Title: Rhodanese-like domain-containing protein 8, chloroplastic (STR8) in Arabidopsis thaliana

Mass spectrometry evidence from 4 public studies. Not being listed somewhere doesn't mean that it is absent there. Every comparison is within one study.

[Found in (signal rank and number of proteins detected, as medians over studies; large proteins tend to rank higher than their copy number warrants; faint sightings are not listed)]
  seedling: #3500 of 5300 (2 studies, 3200 to 3700)

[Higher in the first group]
  seedlings of Arabidopsis thaliana Col-0 | gun1-101 clpc1 double mutant (20 days) vs wild type (11 days) | quantified only in gun1 clpc1 double (n=3)

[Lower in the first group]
  Arabidopsis thaliana Col-0 plants | nitrogen starvation vs control with nitrogen | 1.8-fold (n=4)
  Arabidopsis thaliana plants | carbon starvation vs control with carbon, in atg5 knockout | quantified only in atg5 control (n=4)
  Arabidopsis thaliana plants | nitrogen starvation vs control with nitrogen, in atg5 knockout | 2.5-fold (n=4)
  Arabidopsis thaliana plants | nitrogen starvation vs control with nitrogen, in atg8 nine-gene mutant | 3-fold (n=4)